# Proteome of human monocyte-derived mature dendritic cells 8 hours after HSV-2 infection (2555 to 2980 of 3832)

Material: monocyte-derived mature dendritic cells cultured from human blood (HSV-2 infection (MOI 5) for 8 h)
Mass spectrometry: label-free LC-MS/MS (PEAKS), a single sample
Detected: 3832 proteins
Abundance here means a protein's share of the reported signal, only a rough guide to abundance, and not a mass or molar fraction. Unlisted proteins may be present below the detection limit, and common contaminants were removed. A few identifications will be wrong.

EXOC7; 22 ppm
DENND1B; 22 ppm
SARS2; 22 ppm
APAF1; 22 ppm
NUP155; 22 ppm
NCK1; 22 ppm
INPP1; 22 ppm
UQCRQ; 22 ppm
H2AC21; 22 ppm
MYH6; 22 ppm
SHC1; 22 ppm
CD36; 22 ppm
GALK2; 22 ppm
VCPIP1; 22 ppm
TRAPPC12; 22 ppm
POLG; 22 ppm
EMC3; 22 ppm
NUP214; 22 ppm
FDXR; 22 ppm
GSTZ1; 22 ppm
MREG; 22 ppm
DNAJC10; 22 ppm
LMF2; 22 ppm
NDUFA12; 22 ppm
AP1G2; 22 ppm
EFL1; 22 ppm
MAP3K7; 21 ppm
POLR2A; 21 ppm
MYD88; 21 ppm
HSBP1; 21 ppm
EXOC2; 21 ppm
PPP2R5C; 21 ppm
UL14 from Human herpesvirus 1; 21 ppm
MFAP1; 21 ppm
BCKDHB; 21 ppm
HINT3; 21 ppm
DRG1; 21 ppm
SLTM; 21 ppm
ZFYVE1; 21 ppm
NPEPL1; 21 ppm
ADAM10; 21 ppm
COG2; 21 ppm
SH3GLB2; 21 ppm
PLEKHF2; 21 ppm
USP14; 21 ppm
ECE1; 21 ppm
PPIP5K2; 21 ppm
BDH1; 21 ppm
ACSS1; 21 ppm
PPP3CB; 21 ppm
WDR77; 21 ppm
TCP11L1; 21 ppm
TUBB2B; 21 ppm
DCTN1; 21 ppm
AP1S1; 21 ppm
MFN2; 21 ppm
STUB1; 21 ppm
TMUB1; 21 ppm
CD1C; 21 ppm
RASSF4; 21 ppm
TDRD7; 21 ppm
NFXL1; 20 ppm
HYPK; 20 ppm
NUP107; 20 ppm
WDR44; 20 ppm
GOLM2; 20 ppm
TBC1D23; 20 ppm
CDK11A; 20 ppm
RPRD2; 20 ppm
FAM114A2; 20 ppm
CRYZL1; 20 ppm
MLYCD; 20 ppm
MRRF; 20 ppm
GMPPA; 20 ppm
TFCP2; 20 ppm
MPC2; 20 ppm
CDC42BPB; 20 ppm
BCL2L11; 20 ppm
SLIT1; 20 ppm
NAPG; 20 ppm
PRAG1; 20 ppm
PIK3C3; 20 ppm
SHOC2; 20 ppm
MRPL24; 20 ppm
QARS1; 20 ppm
IFT25; 20 ppm
ELOVL1; 20 ppm
NLN; 20 ppm
YME1L1; 20 ppm
YARS2; 20 ppm
UL8 from Human herpesvirus 1; 20 ppm
EIF1AD; 20 ppm
TOMM22; 20 ppm
GMDS; 20 ppm
ZC3H15; 20 ppm
OSBPL11; 20 ppm
ACBD5; 20 ppm
GADD45GIP1; 20 ppm
NEMF; 20 ppm
SUN2; 20 ppm
RENBP; 19 ppm
ATP6AP2; 19 ppm
SRSF10; 19 ppm
GATM; 19 ppm
SIPA1L1; 19 ppm
POLR2B; 19 ppm
UBE4A; 19 ppm
BAIAP2; 19 ppm
FSD1L; 19 ppm
TAPBPL; 19 ppm
SMARCC2; 19 ppm
APOBEC3G; 19 ppm
CR1; 19 ppm
PDPR; 19 ppm
QTRT1; 19 ppm
CELF1; 19 ppm
MRPS18B; 19 ppm
CRLF2; 19 ppm
PPFIA1; 19 ppm
BATF3; 19 ppm
RANBP10; 19 ppm
ILKAP; 19 ppm
ATXN2; 19 ppm
SPTLC1; 19 ppm
ADI1; 19 ppm
ATP11C; 19 ppm
QRICH1; 19 ppm
DENND4B; 19 ppm
PARP10; 19 ppm
TRMT1L; 19 ppm
MAN1A1; 19 ppm
BORCS5; 19 ppm
PGM3; 19 ppm
PRPF3; 19 ppm
TXNDC9; 19 ppm
CHKB; 19 ppm
OS9; 19 ppm
WDR33; 19 ppm
CPSF1; 19 ppm
GFUS; 19 ppm
PAIP2; 19 ppm
PPIH; 19 ppm
SPRYD4; 19 ppm
CNOT1; 18 ppm
TBCEL; 18 ppm
TIMM44; 18 ppm
AAR2; 18 ppm
SULT1A3; 18 ppm
SFXN1; 18 ppm
CRAT; 18 ppm
SLC66A3; 18 ppm
MMAB; 18 ppm
MPST; 18 ppm
DNAH5; 18 ppm
HEATR3; 18 ppm
PARP12; 18 ppm
COG3; 18 ppm
GEMIN5; 18 ppm
UBE3A; 18 ppm
DTX3L; 18 ppm
CLPB; 18 ppm
PRPS1; 18 ppm
GDE1; 18 ppm
TNPO3; 18 ppm
GON7; 18 ppm
BECN1; 18 ppm
RAD21; 18 ppm
SOD1; 18 ppm
RBBP9; 18 ppm
LDAH; 18 ppm
PPP4R1; 18 ppm
PUDP; 18 ppm
BAG5; 18 ppm
TRAPPC6B; 18 ppm
NUP98; 18 ppm
CHUK; 18 ppm
HLA-F; 18 ppm
RIN3; 18 ppm
VPS45; 18 ppm
ABCC1; 18 ppm
ERMP1; 18 ppm
C8orf82; 18 ppm
ETFDH; 18 ppm
HS2ST1; 18 ppm
FXR2; 18 ppm
GSK3A; 18 ppm
COPS7A; 18 ppm
CCM2; 18 ppm
VTI1A; 17 ppm
HIKESHI; 17 ppm
TMF1; 17 ppm
DHX38; 17 ppm
APIP; 17 ppm
NDUFA6; 17 ppm
STOM; 17 ppm
ALOX5; 17 ppm
SERPINH1; 17 ppm
TRAPPC1; 17 ppm
MGAT2; 17 ppm
MVK; 17 ppm
SCRN1; 17 ppm
BAG2; 17 ppm
BLOC1S2; 17 ppm
ATAD3A; 17 ppm
NELFE; 17 ppm
MAPK8; 17 ppm
ISYNA1; 17 ppm
FNDC3B; 17 ppm
DUSP22; 17 ppm
HSD17B7; 17 ppm
CDK5RAP3; 17 ppm
SMG9; 17 ppm
CPT2; 17 ppm
GLUL; 17 ppm
HEXIM1; 17 ppm
MCRIP1; 17 ppm
NMRK1; 17 ppm
CLMN; 17 ppm
VPS37A; 17 ppm
PARP14; 17 ppm
PPP1R12C; 17 ppm
WDR13; 17 ppm
CHTOP; 17 ppm
MICALL1; 17 ppm
MADD; 17 ppm
TIMM50; 17 ppm
PSMG1; 17 ppm
ZFYVE26; 17 ppm
DHX36; 17 ppm
ST3GAL1; 17 ppm
THOC1; 17 ppm
DDI2; 17 ppm
DIS3; 17 ppm
HDAC6; 16 ppm
KDM1A; 16 ppm
RBM17; 16 ppm
MAP4; 16 ppm
GNPAT; 16 ppm
UBL5; 16 ppm
KXD1; 16 ppm
AGO2; 16 ppm
BLOC1S1; 16 ppm
IWS1; 16 ppm
C18orf8; 16 ppm
NFKBIB; 16 ppm
B3GAT3; 16 ppm
PPME1; 16 ppm
KEAP1; 16 ppm
EHHADH; 16 ppm
GLB1; 16 ppm
PNPT1; 16 ppm
IKBKB; 16 ppm
MRPL39; 16 ppm
WASH3P; 16 ppm
EIF1B; 16 ppm
TNIP2; 16 ppm
ZRANB2; 16 ppm
STARD3; 16 ppm
IRAK4; 16 ppm
TBC1D15; 16 ppm
DDX19B; 16 ppm
SLC25A35; 16 ppm
PLEKHA5; 16 ppm
GLYR1; 16 ppm
PAFAH1B3; 16 ppm
OXCT1; 16 ppm
RBM47; 16 ppm
MRPL54; 16 ppm
ACSL5; 16 ppm
MIX23; 16 ppm
ZC3H11A; 16 ppm
GBA1; 16 ppm
YBX1; 16 ppm
DBT; 16 ppm
TRIM4; 16 ppm
GRK3; 16 ppm
AKAP8; 16 ppm
UL21 from Human herpesvirus 1; 16 ppm
PLXNC1; 16 ppm
STAU1; 16 ppm
WDR41; 16 ppm
ZER1; 16 ppm
SMG1; 16 ppm
DCP1A; 16 ppm
UBL4A; 16 ppm
PIN4; 16 ppm
MTHFD1L; 16 ppm
UBQLN2; 15 ppm
DUT; 15 ppm
GSK3B; 15 ppm
LRRC40; 15 ppm
EXOC8; 15 ppm
CSTF3; 15 ppm
ENDOG; 15 ppm
ARID1B; 15 ppm
UBE2H; 15 ppm
PRP4K; 15 ppm
PTPRA; 15 ppm
ZNF326; 15 ppm
CIAO2B; 15 ppm
CCDC43; 15 ppm
MRPS30; 15 ppm
SLC1A5; 15 ppm
ACY1; 15 ppm
MTMR14; 15 ppm
VPS26B; 15 ppm
CPSF3; 15 ppm
SYNRG; 15 ppm
NHP2; 15 ppm
PPP2R5E; 15 ppm
SERINC1; 15 ppm
TIMM17B; 15 ppm
MAP2K3; 15 ppm
ZW10; 15 ppm
NAV1; 15 ppm
SAFB2; 15 ppm
MRPS9; 15 ppm
GGPS1; 15 ppm
XPO6; 15 ppm
MICOS13; 15 ppm
SMARCE1; 15 ppm
PIK3CD; 15 ppm
FBXO7; 15 ppm
POLDIP2; 15 ppm
TBC1D8; 15 ppm
MRPS25; 15 ppm
ENPP4; 15 ppm
SON; 15 ppm
PARVB; 15 ppm
CDC34; 15 ppm
NUDCD2; 15 ppm
NXF1; 15 ppm
CDC42EP4; 15 ppm
ZNF207; 15 ppm
FECH; 15 ppm
TP53I3; 15 ppm
RBM22; 14 ppm
SURF1; 14 ppm
FLOT1; 14 ppm
TRAF3IP3; 14 ppm
YIPF3; 14 ppm
CCDC124; 14 ppm
CD99; 14 ppm
RB1; 14 ppm
DNAJC2; 14 ppm
POU2F1; 14 ppm
SLC27A4; 14 ppm
BORCS7-ASMT; 14 ppm
AVL9; 14 ppm
AACS; 14 ppm
BRAP; 14 ppm
KIAA0513; 14 ppm
BCL2L13; 14 ppm
RBPJ; 14 ppm
WASHC2A; 14 ppm
VDAC3; 14 ppm
ARAF; 14 ppm
MRPS23; 14 ppm
ZFYVE16; 14 ppm
TOR2A; 14 ppm
ORM2; 14 ppm
LACTB2; 14 ppm
AP4E1; 14 ppm
STK39; 14 ppm
NCOA5; 14 ppm
NUP205; 14 ppm
UBXN7; 14 ppm
ACTG1; 14 ppm
DAGLB; 14 ppm
CHCHD4; 14 ppm
NFYA; 14 ppm
NOP2; 14 ppm
CD99L2; 14 ppm
LUZP1; 14 ppm
HAVCR2; 14 ppm
YTHDF2; 14 ppm
FUNDC2; 14 ppm
OSBPL3; 14 ppm
DHRS7B; 14 ppm
SLC38A10; 14 ppm
TM6SF1; 14 ppm
PSMG4; 14 ppm
MYCBP2; 14 ppm
RGS14; 14 ppm
TBC1D22A; 14 ppm
AGO1; 14 ppm
VIPAS39; 14 ppm
ABI3; 14 ppm
PLEKHA2; 14 ppm
NUCB2; 14 ppm
ITPR1; 13 ppm
NUDT3; 13 ppm
GPCPD1; 13 ppm
UL51 from Human herpesvirus 1; 13 ppm
UBLCP1; 13 ppm
MLEC; 13 ppm
ERLIN1; 13 ppm
TAF10; 13 ppm
ICOSLG; 13 ppm
HNRNPLL; 13 ppm
HDHD2; 13 ppm
PCYOX1L; 13 ppm
LARP7; 13 ppm
USP47; 13 ppm
ACVRL1; 13 ppm
PTPN9; 13 ppm
MECP2; 13 ppm
DNAJC21; 13 ppm
TTC39A; 13 ppm
PPIG; 13 ppm
WASH6P; 13 ppm
XPOT; 13 ppm
RAB20; 13 ppm
XPO4; 13 ppm
PAN3; 13 ppm
ZMIZ1; 13 ppm
NAIP; 13 ppm
SMPD4; 13 ppm
SLAMF1; 13 ppm
TNKS1BP1; 13 ppm
GPD1L; 13 ppm
ASH2L; 13 ppm
PIP5K1C; 13 ppm
NUDCD3; 13 ppm
DCUN1D3; 13 ppm
NBAS; 13 ppm